**Bos taurus OLFML1 (Olfactomedin like 1)**

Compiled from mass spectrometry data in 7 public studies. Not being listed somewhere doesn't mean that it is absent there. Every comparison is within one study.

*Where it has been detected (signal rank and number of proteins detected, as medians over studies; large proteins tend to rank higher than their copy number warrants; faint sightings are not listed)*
• anterior pituitary	no. 620 of 3800 (1 study)
• arcuate nucleus	no. 1200 of 4300 (1 study)
• rumen epithelium	no. 1300 of 3000 (1 study)
• testis	no. 1700 of 4400 (1 study)
• submandibular gland	no. 1700 of 3100 (1 study)
• kidney	no. 3400 of 5200 (1 study)

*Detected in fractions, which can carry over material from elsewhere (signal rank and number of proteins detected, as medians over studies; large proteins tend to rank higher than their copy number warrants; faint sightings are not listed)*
• ovarian medulla, decellularized extracellular matrix	no. 22 of 2200 (1 study)
• ovarian cortex, decellularized extracellular matrix	no. 38 of 1900 (1 study)
• oviduct, decellularized extracellular matrix	no. 140 of 2500 (1 study)
• endometrium, decellularized extracellular matrix	no. 190 of 1900 (1 study)

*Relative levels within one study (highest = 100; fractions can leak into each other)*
• ovarian medulla decellularized extracellular matrix 100, ovarian cortex decellularized extracellular matrix 56, oviduct decellularized extracellular matrix 13, endometrium decellularized extracellular matrix 7

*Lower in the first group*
• high plane of nutrition vs moderate plane of nutrition [anterior pituitary gland of 21-week-old Angus heifer calves]: 1.5-fold (n=12)

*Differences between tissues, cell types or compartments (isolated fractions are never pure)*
• endometrium vs oviduct [Bos taurus decellularized extracellular matrix]: 1.9-fold lower (n=10)
• ovarian cortex vs ovarian medulla [Bos taurus decellularized extracellular matrix]: 1.7-fold lower (n=10)